Phosphatidylcholine-sterol acyltransferase (LCAT) in Sus scrofa

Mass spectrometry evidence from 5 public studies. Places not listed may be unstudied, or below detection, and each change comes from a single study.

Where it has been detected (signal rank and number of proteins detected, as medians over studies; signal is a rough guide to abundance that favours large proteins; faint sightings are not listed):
  blood plasma; #140 of 1000 (1 study)
  blood serum; #180 of 320 (1 study)
  cerebrospinal fluid; #270 of 740 (1 study)
  granulosa cells; #2000 of 3100 (1 study)

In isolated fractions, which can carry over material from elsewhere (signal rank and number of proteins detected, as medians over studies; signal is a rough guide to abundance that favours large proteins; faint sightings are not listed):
  blood plasma, depleted of abundant proteins; #160 of 1100 (1 study)

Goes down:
  abdominal sepsis with early APRV vs sham laparotomy, in blood plasma of female Yorkshire pigs depleted of abundant proteins, 36 h into the experiment: 2.5x (n=4)